sialic acid synthase-like (XP_017281181.1), Kryptolebias marmoratus

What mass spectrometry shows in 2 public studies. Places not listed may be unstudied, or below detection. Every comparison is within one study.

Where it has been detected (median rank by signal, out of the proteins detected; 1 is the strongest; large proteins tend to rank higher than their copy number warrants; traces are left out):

  liver  #39 of 800 (1 study)
  gonad  #55 of 370 (1 study)
  forebrain  #710 of 1200 (1 study)